PA14_13990 Putative amino acid ABC transporter, Pseudomonas aeruginosa

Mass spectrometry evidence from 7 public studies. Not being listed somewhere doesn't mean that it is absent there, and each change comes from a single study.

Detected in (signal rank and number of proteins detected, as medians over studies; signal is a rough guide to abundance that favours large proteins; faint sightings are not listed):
• pellicle biofilm: rank 310 of 1800 (1 study)
• cultured cells: rank 1000 of 2600 (6 studies, 670 to 1600)

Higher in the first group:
• 6 h vs 1 h of growth, in Pseudomonas aeruginosa PA14 liquid cultures: 1.6-fold (n=4)